**Membrane proteome of the human lung adenocarcinoma cell line CL97 (rows 1–333 of 5672)**

CL97 is a human lung adenocarcinoma line carrying the uncommon EGFR G719A mutation in the kinase domain; a T790M resistance mutation has also been reported for it. Membrane proteins were extracted, digested with Lys-C and measured by IsoPS-DIA, a data-independent acquisition scheme that also quantifies spiked heavy-isotope EGFR peptide standards.

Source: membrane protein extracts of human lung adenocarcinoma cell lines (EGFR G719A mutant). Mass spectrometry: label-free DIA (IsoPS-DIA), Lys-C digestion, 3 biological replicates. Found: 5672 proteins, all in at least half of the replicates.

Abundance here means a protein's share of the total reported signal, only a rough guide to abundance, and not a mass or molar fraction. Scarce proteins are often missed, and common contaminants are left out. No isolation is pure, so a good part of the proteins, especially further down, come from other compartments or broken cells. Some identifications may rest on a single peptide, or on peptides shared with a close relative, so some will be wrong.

| Symbol | Protein name | Amount (%) | Annotated in |
| --- | --- | --- | --- |
| NT5E | 5'-nucleotidase | 2.3 | cell membrane |
| SLC25A5 | ADP/ATP translocase 2 | 2 | mitochondrion and membrane |
| UBB/UBC/RPS27A/… | Polyubiquitin-B | 1.6 | cytoplasm and nucleus |
| GNAI1 | Guanine nucleotide-binding protein G(i) subunit alpha-1 | 1.4 | nucleus and cytoplasm |
| EMP3 | Epithelial membrane protein 3 | 1.4 | membrane |
| EPHX1 | Epoxide hydrolase 1 | 1.3 | microsome membrane and endoplasmic reticulum |
| LRRC59 | Leucine-rich repeat-containing protein 59 | 1.1 | microsome membrane and endoplasmic reticulum |
| ITGB1 | Integrin beta-1 | 0.93 | cell membrane and cell projection |
| H1-4 | Histone H1.4 | 0.87 | nucleus and chromosome |
| EEF1A1 | Elongation factor 1-alpha 1 | 0.84 | cytoplasm and nucleus |
| VAPA | Vesicle-associated membrane protein-associated protein A | 0.84 | endoplasmic reticulum and cell membrane |
| RPN1 | Dolichyl-diphosphooligosaccharide--protein glycosyltransferase subunit 1 | 0.77 | endoplasmic reticulum and melanosome |
| ATP1A1 | Sodium/potassium-transporting ATPase subunit alpha-1 | 0.73 | cell membrane and basolateral cell membrane |
| CSE1L | Exportin-2 | 0.66 | cytoplasm and nucleus |
| APMAP | Adipocyte plasma membrane-associated protein | 0.64 | membrane |
| SLC25A6 | ADP/ATP translocase 3 | 0.61 | mitochondrion and membrane |
| TUBA1B | Tubulin alpha-1B chain | 0.6 | cytoplasm and cytoskeleton |
| CANX | Calnexin | 0.59 | endoplasmic reticulum and mitochondrion |
| RAB5C | Ras-related protein Rab-5C | 0.53 | cell membrane and early endosome membrane |
| LMAN2 | Vesicular integral-membrane protein VIP36 | 0.53 | endoplasmic reticulum and Golgi |
| RAB7A | Ras-related protein Rab-7a | 0.52 | cytoplasmic vesicle and phagosome membrane |
| GNAQ | Guanine nucleotide-binding protein G(q) subunit alpha | 0.51 | cell membrane and Golgi |
| ANXA2 | Annexin A2 | 0.51 | secreted and extracellular space |
| MYOF | Myoferlin | 0.5 | cell membrane and nucleus |
| NNT | NAD(P) transhydrogenase, mitochondrial | 0.46 | mitochondrion |
| CD47 | Leukocyte surface antigen CD47 | 0.45 | cell membrane |
| CEACAM6 | Cell adhesion molecule CEACAM6 | 0.44 | cell membrane and apical cell membrane |
| SSR1 | Translocon-associated protein subunit alpha | 0.41 | endoplasmic reticulum |
| RALB | Ras-related protein Ral-B | 0.41 | cell membrane and midbody |
| EGFR | Epidermal growth factor receptor | 0.4 | cell membrane and endoplasmic reticulum |
| VDAC1 | Non-selective voltage-gated ion channel VDAC1 | 0.4 | mitochondrion and cell membrane |
| H4C1 | Histone H4 | 0.4 | nucleus and chromosome |
| CKAP4 | Cytoskeleton-associated protein 4 | 0.39 | endoplasmic reticulum and cell membrane |
| DPP4 | Dipeptidyl peptidase 4 | 0.37 | secreted and cell membrane |
| F11R | Junctional adhesion molecule A | 0.37 | cell junction and tight junction |
| ITGA3 | Integrin alpha-3 | 0.37 | cell membrane and cell projection |
| HLA-A | HLA class I histocompatibility antigen, A alpha chain | 0.36 | cell membrane and endoplasmic reticulum |
| H3C1/H3-3A/H3C15 | Histone H3.1 | 0.36 | nucleus and chromosome |
| CYB5R3 | NADH-cytochrome b5 reductase 3 | 0.35 | endoplasmic reticulum and mitochondrion |
| CTSD | Cathepsin D | 0.35 | lysosome and melanosome |
| LAMP1 | Lysosome-associated membrane glycoprotein 1 | 0.35 | lysosome and endosome membrane |
| H2BC12/H2BC5/H2BC4/… | Histone H2B type 1-K | 0.33 | nucleus and chromosome |
| RPL7 | Large ribosomal subunit protein uL30 | 0.33 | cytoplasm |
| TUBB | Tubulin beta chain | 0.33 | cytoplasm and cytoskeleton |
| RAB11A | Ras-related protein Rab-11A | 0.32 | cell membrane and endosome membrane |
| HM13 | Signal peptide peptidase | 0.31 | endoplasmic reticulum and membrane |
| PPIA | Peptidyl-prolyl cis-trans isomerase A | 0.31 | cytoplasm and secreted |
| RAP1B | Ras-related protein Rap-1b | 0.31 | cell membrane and cytoplasm |
| ATP1B1 | Sodium/potassium-transporting ATPase subunit beta-1 | 0.3 | cell membrane and apical cell membrane |
| COX4I1 | Cytochrome c oxidase subunit 4 isoform 1, mitochondrial | 0.3 | mitochondrion |
| FLOT2 | Flotillin-2 | 0.3 | cell membrane and membrane |
| S100A10 | Protein S100-A10 | 0.29 |  |
| CPM | Carboxypeptidase M | 0.29 | cell membrane |
| ALCAM | CD166 antigen | 0.29 | cell membrane and cell projection |
| TFRC | Transferrin receptor protein 1 | 0.29 | cell membrane and melanosome |
| FLNA | Filamin-A | 0.29 | cytoplasm and cell cortex |
| FLNB | Filamin-B | 0.28 | cytoplasm and cell cortex |
| SLC3A2 | Amino acid transporter heavy chain SLC3A2 | 0.28 | apical cell membrane and cell membrane |
| VIM | Vimentin | 0.28 | cytoplasm and cytoskeleton |
| CD59 | CD59 glycoprotein | 0.28 | cell membrane and secreted |
| RPL23A | Large ribosomal subunit protein uL23 | 0.27 | cytoplasm and nucleus |
| DDOST | Dolichyl-diphosphooligosaccharide--protein glycosyltransferase 48 kDa subunit | 0.27 | endoplasmic reticulum |
| CD63 | CD63 antigen | 0.27 | cell membrane and lysosome |
| BCAP31 | B-cell receptor-associated protein 31 | 0.25 | endoplasmic reticulum |
| POR | NADPH--cytochrome P450 reductase | 0.25 | endoplasmic reticulum |
| SLC25A3 | Solute carrier family 25 member 3 | 0.25 | mitochondrion |
| F3 | Tissue factor | 0.24 | membrane and secreted |
| LNPEP | Leucyl-cystinyl aminopeptidase | 0.24 | cell membrane and secreted |
| HSPD1 | 60 kDa heat shock protein, mitochondrial | 0.24 | mitochondrion |
| AHNAK | Neuroblast differentiation-associated protein AHNAK | 0.24 | nucleus |
| VAPB | Vesicle-associated membrane protein-associated protein B/C | 0.23 | endoplasmic reticulum |
| RP2 | Protein XRP2 | 0.22 | cell membrane and cell projection |
| SLC2A4 | Solute carrier family 2, facilitated glucose transporter member 4 | 0.22 | cell membrane and endomembrane system |
| SLC2A1 | Solute carrier family 2, facilitated glucose transporter member 1 | 0.21 | cell membrane and melanosome |
| RPL7A | Large ribosomal subunit protein eL8 | 0.21 | cytoplasm |
| RRAS | Ras-related protein R-Ras | 0.21 | cell membrane |
| ACTB/ACTG1 | Actin, cytoplasmic 1 | 0.21 | cytoplasm and cytoskeleton |
| HSP90AB1 | Heat shock protein HSP 90-beta | 0.21 | cytoplasm and melanosome |
| GALNT2 | Polypeptide N-acetylgalactosaminyltransferase 2 | 0.2 | Golgi and secreted |
| RAP2A | Ras-related protein Rap-2a | 0.2 | midbody and cell projection |
| SFXN1 | Sideroflexin-1 | 0.19 | mitochondrion |
| RPL13A | Large ribosomal subunit protein uL13 | 0.19 | cytoplasm |
| CD9 | CD9 antigen | 0.19 | cell membrane and membrane |
| ITGAV | Integrin alpha-V | 0.19 | cell membrane and cell junction |
| RPL27A | Large ribosomal subunit protein uL15 | 0.19 | cytoplasm |
| MYH9 | Myosin-9 | 0.18 | cytoplasm and cytoskeleton |
| RPS9 | Small ribosomal subunit protein uS4 | 0.18 | cytoplasm and nucleus |
| RALA | Ras-related protein Ral-A | 0.18 | cell membrane and cleavage furrow |
| GAPDH | Glyceraldehyde-3-phosphate dehydrogenase | 0.18 | cytoplasm and cytosol |
| LDHA | L-lactate dehydrogenase A chain | 0.18 | cytoplasm |
| KRT18 | Keratin, type I cytoskeletal 18 | 0.18 | nucleus and cytoplasm |
| RPS18 | Small ribosomal subunit protein uS13 | 0.18 | cytoplasm |
| RPN2 | Dolichyl-diphosphooligosaccharide--protein glycosyltransferase subunit 2 | 0.18 | endoplasmic reticulum |
| ITGA6 | Integrin alpha-6 | 0.17 | cell membrane |
| RPL13 | Large ribosomal subunit protein eL13 | 0.17 | cytoplasm |
| RPL4 | Large ribosomal subunit protein uL4 | 0.17 | cytoplasm |
| LAMP2 | Lysosome-associated membrane glycoprotein 2 | 0.17 | lysosome and endosome membrane |
| RAB2A | Ras-related protein Rab-2A | 0.17 | endoplasmic reticulum and melanosome |
| RPL36 | Large ribosomal subunit protein eL36 | 0.17 | cytoplasm and cytosol |
| KRT7 | Keratin, type II cytoskeletal 7 | 0.17 | cytoplasm |
| KRT8 | Keratin, type II cytoskeletal 8 | 0.17 | cytoplasm and nucleus |
| ITGA2 | Integrin alpha-2 | 0.17 | membrane |
| ERGIC1 | Endoplasmic reticulum-Golgi intermediate compartment protein 1 | 0.17 | endoplasmic reticulum and Golgi |
| P4HB | Protein disulfide-isomerase | 0.17 | endoplasmic reticulum and melanosome |
| H1-5 | Histone H1.5 | 0.17 | nucleus and chromosome |
| TMX1 | Thioredoxin-related transmembrane protein 1 | 0.17 | endoplasmic reticulum and mitochondrion |
| ASPH | Aspartyl/asparaginyl beta-hydroxylase | 0.17 | endoplasmic reticulum and sarcoplasmic reticulum membrane |
| SURF4 | Surfeit locus protein 4 | 0.17 | endoplasmic reticulum and Golgi |
| RAB6A | Ras-related protein Rab-6A | 0.17 | Golgi and cytoplasmic vesicle |
| HSPA8 | Heat shock cognate 71 kDa protein | 0.16 | cytoplasm and melanosome |
| ZMPSTE24 | CAAX prenyl protease 1 homolog | 0.16 | endoplasmic reticulum and nucleus |
| GNB1 | Guanine nucleotide-binding protein G(I)/G(S)/G(T) subunit beta-1 | 0.16 |  |
| FEN1 | Flap endonuclease 1 | 0.16 | nucleus and nucleolus |
| RAB27A | Ras-related protein Rab-27A | 0.16 | membrane and melanosome |
| LGALS8 | Galectin-8 | 0.16 | cytoplasmic vesicle and cytoplasm |
| H2BC26 | Histone H2B type 3-B | 0.15 | nucleus and chromosome |
| CFL1 | Cofilin-1 | 0.15 | nucleus and cytoplasm |
| GNA13 | Guanine nucleotide-binding protein subunit alpha-13 | 0.15 | cell membrane and melanosome |
| MYO1B | Unconventional myosin-Ib | 0.15 |  |
| TUBB4A | Tubulin beta-4A chain | 0.15 | cytoplasm and cytoskeleton |
| ABCC1 | Multidrug resistance-associated protein 1 | 0.15 | cell membrane and basolateral cell membrane |
| SNAP23 | Synaptosomal-associated protein 23 | 0.15 | cell membrane and synapse |
| RPL23 | Large ribosomal subunit protein uL14 | 0.15 | cytoplasm |
| CPD | Carboxypeptidase D | 0.15 | cell membrane |
| VDAC2 | Non-selective voltage-gated ion channel VDAC2 | 0.14 | mitochondrion and membrane |
| ATP6V0C | V-type proton ATPase 16 kDa proteolipid subunit c | 0.14 | cytoplasmic vesicle and clathrin-coated vesicle membrane |
| CLTC | Clathrin heavy chain 1 | 0.14 | cytoplasmic vesicle membrane and membrane |
| MLEC | Malectin | 0.14 | endoplasmic reticulum |
| FUS | RNA-binding protein FUS | 0.14 | nucleus |
| HSP90B1 | Endoplasmin | 0.14 | endoplasmic reticulum and sarcoplasmic reticulum lumen |
| HACD3 | Very-long-chain (3R)-3-hydroxyacyl-CoA dehydratase 3 | 0.14 | endoplasmic reticulum |
| EEF1G | Elongation factor 1-gamma | 0.14 |  |
| LETM1 | Mitochondrial proton/calcium exchanger protein | 0.14 | mitochondrion |
| LMNA | Prelamin-A/C | 0.14 | nucleus and nucleoplasm |
| RAB1B | Ras-related protein Rab-1B | 0.14 | cytoplasm and membrane |
| RAB10 | Ras-related protein Rab-10 | 0.14 | cytoplasmic vesicle membrane and Golgi |
| HSPA5 | Endoplasmic reticulum chaperone BiP | 0.13 | endoplasmic reticulum and melanosome |
| FLOT1 | Flotillin-1 | 0.13 | cell membrane and endosome |
| TMEM43 | Transmembrane protein 43 | 0.13 | endoplasmic reticulum and nucleus |
| RPL18 | Large ribosomal subunit protein eL18 | 0.13 | cytoplasm and cytosol |
| IMMT | MICOS complex subunit MIC60 | 0.13 | mitochondrion |
| TMED10 | Transmembrane emp24 domain-containing protein 10 | 0.13 | endoplasmic reticulum and Golgi |
| TMBIM6 | Bax inhibitor 1 | 0.13 | endoplasmic reticulum |
| LGALS3 | Galectin-3 | 0.13 | cytoplasm and nucleus |
| OCIAD2 | OCIA domain-containing protein 2 | 0.13 | endosome and mitochondrion |
| H1-2 | Histone H1.2 | 0.13 | nucleus and chromosome |
| CALU | Calumenin | 0.13 | endoplasmic reticulum and Golgi |
| CDCP1 | CUB domain-containing protein 1 | 0.12 | cell membrane and secreted |
| CDC42 | Cell division control protein 42 homolog | 0.12 | cell membrane and cytoplasm |
| NCEH1 | Neutral cholesterol ester hydrolase 1 | 0.12 | cell membrane and microsome |
| ALDH3A2 | Aldehyde dehydrogenase family 3 member A2 | 0.12 | microsome membrane and endoplasmic reticulum |
| EFR3A | Protein EFR3 homolog A | 0.12 | cell membrane and cytoplasm |
| RPS6 | Small ribosomal subunit protein eS6 | 0.12 | cytoplasm and nucleus |
| CISD2 | CDGSH iron-sulfur domain-containing protein 2 | 0.12 | endoplasmic reticulum and mitochondrion |
| ITGB4 | Integrin beta-4 | 0.12 | cell membrane and cell junction |
| RPL12 | Large ribosomal subunit protein uL11 | 0.12 | cytoplasm |
| TOMM22 | Mitochondrial import receptor subunit TOM22 homolog | 0.11 | mitochondrion |
| ICAM1 | Intercellular adhesion molecule 1 | 0.11 | membrane |
| TMEM30A | Cell cycle control protein 50A | 0.11 | membrane and cell membrane |
| SLC30A1 | Proton-coupled zinc antiporter SLC30A1 | 0.11 | cell membrane and basolateral cell membrane |
| MAN2A1 | Alpha-mannosidase 2 | 0.11 | Golgi |
| RPL24 | Large ribosomal subunit protein eL24 | 0.11 | cytoplasm |
| TMEM167A | Protein kish-A | 0.11 | Golgi |
| SLC35B2 | Adenosine 3'-phospho 5'-phosphosulfate transporter 1 | 0.11 | Golgi |
| VDAC3 | Non-selective voltage-gated ion channel VDAC3 | 0.11 | mitochondrion and membrane |
| RPS3 | Small ribosomal subunit protein uS3 | 0.11 | cytoplasm and nucleus |
| CS | Citrate synthase, mitochondrial | 0.11 | mitochondrion |
| CD109 | CD109 antigen | 0.11 | cell membrane |
| SERPINH1 | Serpin H1 | 0.11 | endoplasmic reticulum |
| PLXNB2 | Plexin-B2 | 0.11 | cell membrane |
| RAC1 | Ras-related C3 botulinum toxin substrate 1 | 0.11 | cell membrane and melanosome |
| MOGS | Mannosyl-oligosaccharide glucosidase | 0.11 | endoplasmic reticulum |
| HNRNPK | Heterogeneous nuclear ribonucleoprotein K | 0.11 | cytoplasm and nucleus |
| SOAT1 | Sterol O-acyltransferase 1 | 0.11 | endoplasmic reticulum |
| IKBIP | Inhibitor of nuclear factor kappa-B kinase-interacting protein | 0.11 | endoplasmic reticulum |
| RAB43 | Ras-related protein Rab-43 | 0.11 | cytoplasmic vesicle and phagosome |
| ESYT1 | Extended synaptotagmin-1 | 0.11 | endoplasmic reticulum and cell membrane |
| SLC25A10 | Mitochondrial dicarboxylate carrier | 0.11 | mitochondrion |
| PKM | Pyruvate kinase PKM | 0.11 | cytoplasm and nucleus |
| RPL27 | Large ribosomal subunit protein eL27 | 0.11 | cytoplasm and cytosol |
| ERLIN1 | Erlin-1 | 0.11 | endoplasmic reticulum |
| SACM1L | Phosphatidylinositol-3-phosphatase SAC1 | 0.1 | endoplasmic reticulum and Golgi |
| PLEC | Plectin | 0.1 | cytoplasm and cytoskeleton |
| RPL6 | Large ribosomal subunit protein eL6 | 0.1 | cytoplasm and cytosol |
| CALM1/CALM2/CALM3 | Calmodulin-1 | 0.1 | cytoplasm and cytoskeleton |
| SLC34A2 | Sodium-dependent phosphate transport protein 2B | 0.1 | apical cell membrane |
| RPL9 | Large ribosomal subunit protein uL6 | 0.1 | cytoplasm |
| RPL11 | Large ribosomal subunit protein uL5 | 0.1 | nucleus and nucleolus |
| LAMTOR1 | Ragulator complex protein LAMTOR1 | 0.1 | lysosome and late endosome membrane |
| RPL3 | Large ribosomal subunit protein uL3 | 0.1 | nucleus and nucleolus |
| VAT1 | Synaptic vesicle membrane protein VAT-1 homolog | 0.1 | cytoplasm and mitochondrion |
| HSPA2 | Heat shock-related 70 kDa protein 2 | 0.1 | cytoplasm and cytoskeleton |
| TOMM70 | Mitochondrial import receptor subunit TOM70 | 0.099 | mitochondrion |
| RAB14 | Ras-related protein Rab-14 | 0.098 | recycling endosome and early endosome membrane |
| LMAN2L | VIP36-like protein | 0.098 | endoplasmic reticulum and Golgi |
| SLC25A24 | Mitochondrial adenyl nucleotide antiporter SLC25A24 | 0.098 | mitochondrion |
| ACSL5 | Long-chain-fatty-acid--CoA ligase 5 | 0.098 | mitochondrion and endoplasmic reticulum |
| C1GALT1C1 | C1GALT1-specific chaperone 1 | 0.097 | membrane |
| ARL6IP5 | PRA1 family protein 3 | 0.097 | endoplasmic reticulum and cell membrane |
| RPS16 | Small ribosomal subunit protein uS9 | 0.096 | cytoplasm and nucleus |
| GLS | Glutaminase kidney isoform, mitochondrial | 0.095 | mitochondrion and cytoplasm |
| ATP2A2 | Sarcoplasmic/endoplasmic reticulum calcium ATPase 2 | 0.095 | endoplasmic reticulum and sarcoplasmic reticulum membrane |
| ATP11A | Phospholipid-transporting ATPase IH | 0.095 | cell membrane and early endosome |
| RPS23 | Small ribosomal subunit protein uS12 | 0.093 | cytoplasm and cytosol |
| COX5B | Cytochrome c oxidase subunit 5B, mitochondrial | 0.093 | mitochondrion |
| RAB5IF | GEL complex subunit OPTI | 0.093 | endoplasmic reticulum and mitochondrion |
| SSR4 | Translocon-associated protein subunit delta | 0.092 | endoplasmic reticulum |
| OCLN | Occludin | 0.092 | cell membrane and cell junction |
| IGF2R | Cation-independent mannose-6-phosphate receptor | 0.092 | Golgi and endosome membrane |
| GGT1 | Glutathione hydrolase 1 proenzyme | 0.092 | cell membrane |
| TNFRSF10A | Tumor necrosis factor receptor superfamily member 10A | 0.091 | cell membrane and membrane raft |
| EEF2 | Elongation factor 2 | 0.091 | cytoplasm and nucleus |
| C1GALT1 | Glycoprotein-N-acetylgalactosamine 3-beta-galactosyltransferase 1 | 0.091 | membrane |
| PSAP | Prosaposin | 0.09 | lysosome and secreted |
| AHNAK2 | Protein AHNAK2 | 0.089 | nucleus |
| NRAS | GTPase NRas | 0.089 | cell membrane and Golgi |
| RPS7 | Small ribosomal subunit protein eS7 | 0.088 | cytoplasm and cytoskeleton |
| PFN1 | Profilin-1 | 0.088 | cytoplasm and cytoskeleton |
| KTN1 | Kinectin | 0.088 | endoplasmic reticulum |
| EWSR1 | RNA-binding protein EWS | 0.088 | nucleus and cytoplasm |
| TOMM40 | Mitochondrial import receptor subunit TOM40 homolog | 0.087 | mitochondrion |
| IQGAP1 | Ras GTPase-activating-like protein IQGAP1 | 0.087 | cell membrane and nucleus |
| ATP5PB | ATP synthase peripheral stalk subunit b, mitochondrial | 0.087 | mitochondrion |
| CD44 | CD44 antigen | 0.087 | cell membrane and cell projection |
| CCDC47 | PAT complex subunit CCDC47 | 0.087 | endoplasmic reticulum and rough endoplasmic reticulum membrane |
| GOLT1B | Vesicle transport protein GOT1B | 0.087 | Golgi |
| ECE1 | Endothelin-converting enzyme 1 | 0.087 | cell membrane |
| CXADR | Coxsackievirus and adenovirus receptor | 0.086 | cell membrane and basolateral cell membrane |
| TSPAN13/TSPAN31 | Tetraspanin-13 | 0.086 | membrane |
| CPT1A | Carnitine O-palmitoyltransferase 1, liver isoform | 0.086 | mitochondrion |
| PTPN1 | Tyrosine-protein phosphatase non-receptor type 1 | 0.086 | endoplasmic reticulum |
| REEP5 | Receptor expression-enhancing protein 5 | 0.085 | endoplasmic reticulum and sarcoplasmic reticulum membrane |
| HSPB1 | Heat shock protein beta-1 | 0.085 | cytoplasm and nucleus |
| RDX | Radixin | 0.085 | cell membrane and cytoplasm |
| RPS8 | Small ribosomal subunit protein eS8 | 0.085 | cytoplasm and membrane |
| PPIB | Peptidyl-prolyl cis-trans isomerase B | 0.084 | virion and endoplasmic reticulum |
| PDIA3 | Protein disulfide-isomerase A3 | 0.084 | endoplasmic reticulum and melanosome |
| GANAB | Neutral alpha-glucosidase AB | 0.084 | endoplasmic reticulum and Golgi |
| RAN | GTP-binding nuclear protein Ran | 0.084 | nucleus and cytoplasm |
| RPL19 | Large ribosomal subunit protein eL19 | 0.083 | cytoplasm |
| RAB27B | Ras-related protein Rab-27B | 0.083 | membrane and late endosome |
| RPL8 | Large ribosomal subunit protein uL2 | 0.082 | cytoplasm |
| RAB18 | Ras-related protein Rab-18 | 0.082 | endoplasmic reticulum and Golgi |
| SLC16A7 | Monocarboxylate transporter 2 | 0.081 | cell membrane and basolateral cell membrane |
| ARL8A | ADP-ribosylation factor-like protein 8A | 0.081 | late endosome membrane and lysosome |
| ATP1B3 | Sodium/potassium-transporting ATPase subunit beta-3 | 0.08 | apical cell membrane and basolateral cell membrane |
| CALR | Calreticulin | 0.08 | endoplasmic reticulum and cytoplasm |
| GALNT7 | N-acetylgalactosaminyltransferase 7 | 0.08 | Golgi |
| ATP2B1 | Plasma membrane calcium-transporting ATPase 1 | 0.079 | cell membrane and basolateral cell membrane |
| TM9SF1 | Transmembrane 9 superfamily member 1 | 0.079 | lysosome and cytoplasmic vesicle |
| TM9SF3 | Transmembrane 9 superfamily member 3 | 0.079 | membrane |
| MVP | Major vault protein | 0.079 | cytoplasm and nucleus |
| SEC61A2 | Protein transport protein Sec61 subunit alpha isoform 2 | 0.079 | endoplasmic reticulum |
| RPS25 | Small ribosomal subunit protein eS25 | 0.079 | cytoplasm |
| ARL8B | ADP-ribosylation factor-like protein 8B | 0.079 | late endosome membrane and lysosome |
| VAMP7 | Vesicle-associated membrane protein 7 | 0.078 | cytoplasmic vesicle and secretory vesicle membrane |
| TECR | Very-long-chain enoyl-CoA reductase | 0.078 | endoplasmic reticulum |
| RAB34 | Ras-related protein Rab-34 | 0.078 | cytoplasm and Golgi |
| TMX3 | Protein disulfide-isomerase TMX3 | 0.078 | endoplasmic reticulum |
| GOLM2 | Protein GOLM2 | 0.078 | membrane |
| CAV1 | Caveolin-1 | 0.077 | Golgi and cell membrane |
| PHB1 | Prohibitin 1 | 0.077 | mitochondrion and nucleus |
| SUN3 | SUN domain-containing protein 3 | 0.076 | membrane and nucleus |
| HSP90AB4P | Putative heat shock protein HSP 90-beta 4 | 0.076 | cytoplasm |
| LGALS1 | Galectin-1 | 0.075 | secreted and extracellular space |
| EMC1 | ER membrane protein complex subunit 1 | 0.075 | endoplasmic reticulum |
| SEPTIN9 | Septin-9 | 0.075 | cytoplasm and cytoskeleton |
| MYBPC1 | Myosin-binding protein C, slow-type | 0.074 |  |
| DLG1 | Disks large homolog 1 | 0.074 | cell membrane and basolateral cell membrane |
| RAP2B | Ras-related protein Rap-2b | 0.073 | recycling endosome membrane |
| HNRNPA2B1 | Heterogeneous nuclear ribonucleoproteins A2/B1 | 0.073 | nucleus and nucleoplasm |
| TUBA4A | Tubulin alpha-4A chain | 0.073 | cytoplasm and cytoskeleton |
| SLC16A3 | Monocarboxylate transporter 4 | 0.073 | cell membrane and basolateral cell membrane |
| RPL32 | Large ribosomal subunit protein eL32 | 0.073 | cytoplasm |
| GNAI3 | Guanine nucleotide-binding protein G(i) subunit alpha-3 | 0.072 | cytoplasm and cell membrane |
| NPTN | Neuroplastin | 0.071 | cell membrane and postsynaptic density |
| RAB8B | Ras-related protein Rab-8B | 0.071 | cell membrane and cytoplasmic vesicle |
| STT3B | Dolichyl-diphosphooligosaccharide--protein glycosyltransferase subunit STT3B | 0.071 | endoplasmic reticulum |
| YES1 | Tyrosine-protein kinase Yes | 0.071 | cell membrane and cytoplasm |
| GNAI2 | Guanine nucleotide-binding protein G(i) subunit alpha-2 | 0.07 | cytoplasm and cytoskeleton |
| SCCPDH | Saccharopine dehydrogenase-like oxidoreductase | 0.07 |  |
| SQSTM1 | Sequestosome-1 | 0.07 | cytoplasmic vesicle and autophagosome |
| LMAN1 | Protein ERGIC-53 | 0.07 | endoplasmic reticulum and Golgi |
| PRKCSH | Glucosidase 2 subunit beta | 0.07 | endoplasmic reticulum |
| PGK1 | Phosphoglycerate kinase 1 | 0.069 | cytoplasm and cytosol |
| NPC1 | NPC intracellular cholesterol transporter 1 | 0.069 | late endosome membrane and lysosome |
| CLCN7 | H(+)/Cl(-) exchange transporter 7 | 0.069 | lysosome |
| GNA11 | Guanine nucleotide-binding protein subunit alpha-11 | 0.068 | cell membrane and cytoplasm |
| TMEM214 | Transmembrane protein 214 | 0.068 | endoplasmic reticulum |
| ATP1A2 | Sodium/potassium-transporting ATPase subunit alpha-2 | 0.068 | membrane and cell membrane |
| SCAMP4 | Secretory carrier-associated membrane protein 4 | 0.068 | membrane |
| ERLIN2 | Erlin-2 | 0.068 | endoplasmic reticulum |
| HNRNPU | Heterogeneous nuclear ribonucleoprotein U | 0.067 | nucleus and chromosome |
| RPS4X | Small ribosomal subunit protein eS4, X isoform | 0.067 | cytoplasm and nucleus |
| GOLM1 | Golgi membrane protein 1 | 0.067 | Golgi |
| SPTLC1 | Serine palmitoyltransferase 1 | 0.066 | endoplasmic reticulum |
| CLPTM1L | Lipid scramblase CLPTM1L | 0.066 | endoplasmic reticulum |
| ATP5F1B | ATP synthase F(1) complex subunit beta, mitochondrial | 0.066 | mitochondrion |
| B4GALT1 | Beta-1,4-galactosyltransferase 1 | 0.065 | Golgi and cell membrane |
| ITGB5 | Integrin beta-5 | 0.065 | cell membrane |
| FN1 | Fibronectin | 0.065 | secreted and extracellular space |
| HSPA9 | Stress-70 protein, mitochondrial | 0.065 | mitochondrion and nucleus |
| PTRH2 | Peptidyl-tRNA hydrolase 2, mitochondrial | 0.064 | mitochondrion |
| TAP2 | Antigen peptide transporter 2 | 0.064 | endoplasmic reticulum |
| HLA-H | Putative HLA class I histocompatibility antigen, alpha chain H | 0.064 | cell membrane |
| EPHB2 | Ephrin type-B receptor 2 | 0.064 | cell membrane and cell projection |
| HSD17B12 | Very-long-chain 3-oxoacyl-CoA reductase | 0.064 | endoplasmic reticulum |
| ERBIN | Erbin | 0.063 | cell junction and hemidesmosome |
| ATP2B4 | Plasma membrane calcium-transporting ATPase 4 | 0.063 | cell membrane and cell projection |
| H2AC11/H2AC7/H2AC12/… | Histone H2A type 1 | 0.063 | nucleus and chromosome |
| SLC25A13 | Electrogenic aspartate/glutamate antiporter SLC25A13, mitochondrial | 0.063 | mitochondrion |
| RPL26 | Large ribosomal subunit protein uL24 | 0.062 | cytoplasm |
| SLC25A11 | Mitochondrial 2-oxoglutarate/malate carrier protein | 0.062 | mitochondrion |
| EZR | Ezrin | 0.062 | apical cell membrane and cell projection |
| ENPEP | Glutamyl aminopeptidase | 0.061 | cell membrane |
| CYC1 | Cytochrome c1, heme protein, mitochondrial | 0.06 | mitochondrion |
| SRPRA | Signal recognition particle receptor subunit alpha | 0.06 | endoplasmic reticulum |
| ATP5MG | ATP synthase F(0) complex subunit g, mitochondrial | 0.06 | mitochondrion |
| RPL35A | Large ribosomal subunit protein eL33 | 0.06 | cytoplasm |
| BPNT2 | Golgi-resident adenosine 3',5'-bisphosphate 3'-phosphatase | 0.06 | Golgi |
| MGST1 | Microsomal glutathione S-transferase 1 | 0.06 | endoplasmic reticulum and mitochondrion |
| ADAM10 | Disintegrin and metalloproteinase domain-containing protein 10 | 0.059 | cell membrane and Golgi |
| PCYOX1 | Prenylcysteine oxidase 1 | 0.059 | lysosome |
| RPS19 | Small ribosomal subunit protein eS19 | 0.059 | cytoplasm and nucleus |
| SLC25A4 | ADP/ATP translocase 1 | 0.059 | mitochondrion and membrane |
| CCT3 | T-complex protein 1 subunit gamma | 0.058 | cytoplasm |
| ADGRE5 | Adhesion G protein-coupled receptor E5 | 0.058 | cell membrane and secreted |
| SRPRB | Signal recognition particle receptor subunit beta | 0.058 | endoplasmic reticulum |
| TGM2 | Protein-glutamine gamma-glutamyltransferase 2 | 0.058 | cytoplasm and cytosol |
| ALDOA | Fructose-bisphosphate aldolase A | 0.058 | cytoplasm and myofibril |
| GNG5 | Guanine nucleotide-binding protein G(I)/G(S)/G(O) subunit gamma-5 | 0.057 | cell membrane |
| PHB2 | Prohibitin-2 | 0.056 | mitochondrion and cytoplasm |
| ERGIC3 | Endoplasmic reticulum-Golgi intermediate compartment protein 3 | 0.056 | endoplasmic reticulum and Golgi |

The ecto-5'-nucleotidase NT5E (CD73) is the most abundant protein. Other cell-surface proteins such as EMP3, CEACAM6, DPP4, CD47 and HLA class I are also prominent, and EGFR ranks in the top forty.